# Meropenem activity-based probe targets in carbon-starved Mycobacterium tuberculosis H37Rv

Mycobacterium tuberculosis H37Rv was starved of carbon, a model of the non-replicating state, and cultures were labelled with an activity-based probe built on the carbapenem meropenem. Beta-lactams covalently acylate the active-site serine or cysteine of enzymes they inhibit, so probe-labelled proteins can be enriched and identified by mass spectrometry. Enrichment is compared against a no-probe control processed in the same way, to separate true probe targets from proteins that bind the enrichment matrix nonspecifically.

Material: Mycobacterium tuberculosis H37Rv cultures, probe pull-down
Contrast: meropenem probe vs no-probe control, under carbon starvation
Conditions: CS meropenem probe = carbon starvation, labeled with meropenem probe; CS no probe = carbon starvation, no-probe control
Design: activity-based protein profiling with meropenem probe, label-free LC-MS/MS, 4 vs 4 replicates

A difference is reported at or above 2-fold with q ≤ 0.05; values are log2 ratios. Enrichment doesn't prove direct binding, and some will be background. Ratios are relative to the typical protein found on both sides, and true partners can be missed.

Of 1410 proteins tested, 14 were enriched.

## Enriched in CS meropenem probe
Penicillin-insensitive transglycosylase (ponA2) [I6YGX2]: +6.1, 4/4 agree; Penicillin-binding protein 1A (ponA1) [P71707]: +5.9, 4/4 agree; Protein Rv1367c (Rv1367c) [P9WLZ3]: +4.7, 4/4 agree; Peptidoglycan D,D-transpeptidase PbpA (pbpA) [P9WKD1]: +3.9, 4/4 agree; Beta-lactamase (blaC) [P9WKD3]: +3.6, 4/4 agree; Cystathionine gamma-synthase (metB) [P9WGB7]: +3.1, 4/4 agree; 4,5:9,10-diseco-3-hydroxy-5,9,17-trioxoandrosta-1(10),2-diene-4-oate hydrolase (hsaD) [P9WNH5]: +2.7, 4/4 agree; Carboxypeptidase Rv3627c (Rv3627c) [O06380]: +2.2, 4/4 agree; Phosphoribosylformylglycinamidine synthase subunit PurL (purL) [P9WHL7]: +1.9, 4/4 agree.

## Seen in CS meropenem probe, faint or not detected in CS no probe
L,D-transpeptidase 2 (ldtB) [I6Y9J2]: 4/4 replicates; Probable hydrolase (Rv1723) [P71981]: 4/4 replicates; D-alanyl-D-alanine carboxypeptidase DacB2 (dacB2) [I6Y204]: 4/4 replicates; Penicillin-binding protein PbpB (pbpB) [L0T911]: 4/4 replicates; Serine protease Rv3671c (Rv3671c) [P9WHR9]: 4/4 replicates.

Many of the enriched proteins build or remodel peptidoglycan: the class A penicillin-binding proteins PonA1 and PonA2, the class B PbpA and PbpB, the L,D-transpeptidase LdtB and the D,D-carboxypeptidase DacB2. With the beta-lactamase BlaC, these are the classic acylation targets of carbapenems. Less expected proteins such as the hydrolase HsaD, MetB and PurL also rise with the probe and may be off-target labelling. Enrichment reflects probe reactivity and target activity, not simply how abundant each protein is in the cell.